2-Oxo-4-methylthiobutanoic acid

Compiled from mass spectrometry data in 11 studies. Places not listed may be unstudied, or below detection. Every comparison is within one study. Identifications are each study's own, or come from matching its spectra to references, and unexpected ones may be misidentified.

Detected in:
- infected red blood cells (Plasmodium falciparum with Homo sapiens); 2 studies
- cultured cells (Saccharomyces cerevisiae); 2 studies
- blood plasma (Homo sapiens); 1 study
- red blood cells (Homo sapiens); 1 study
- MIA PaCa-2 cells (Homo sapiens); 1 study
- hematopoietic stem and progenitor cells (Mus musculus); 1 study
- cultured cells (Plasmodium falciparum); 1 study
- cultured cells (Trypanosoma brucei brucei); 1 study

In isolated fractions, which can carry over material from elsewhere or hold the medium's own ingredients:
- cardiac fibroblasts, culture medium (Homo sapiens); 1 study

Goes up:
- magnetically purified Plasmodium falciparum 3D7-infected red blood cells | AZD0156 (10x IC50, 2.5 h) vs no drug | 1.7x (n=3)

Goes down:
- met6 knockout Saccharomyces cerevisiae CEN.PK cells | 4 h methionine removal vs 0 h (methionine-supplemented) | 3.6x (n=3)
- met6 knockout Saccharomyces cerevisiae CEN.PK cells | 15 h methionine removal vs 0 h (methionine-supplemented) | 2.3x (n=3)
- SAM1 SAM2 double-knockout Saccharomyces cerevisiae cells (CEN.PK) | 4 h after SAM withdrawal vs 0 h | 4.1x (n=3)
- SAM1 SAM2 double-knockout Saccharomyces cerevisiae cells (CEN.PK) | 6 h after SAM withdrawal vs 0 h | 5.2x (n=3)
- SAM1 SAM2 double-knockout Saccharomyces cerevisiae cells (CEN.PK) | 15 h after SAM withdrawal vs 0 h | 4.2x (n=3)